Toxin YokI (yokI), Bacillus subtilis

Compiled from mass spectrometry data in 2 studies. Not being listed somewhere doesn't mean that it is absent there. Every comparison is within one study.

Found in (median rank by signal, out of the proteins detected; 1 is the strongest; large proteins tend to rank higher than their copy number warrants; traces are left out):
* pellicle biofilm — no. 1200 of 2500 (1 study)

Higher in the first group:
* transition phase vs late exponential phase, (p)ppGpp0 mutant [Bacillus subtilis 168 cells grown in LB]: quantified only in ppGpp0 transition (n=4)
* 20 h vs 8 h of biofilm growth [pellicle biofilm of Bacillus subtilis NCIB 3610]: 1.8x (n=3)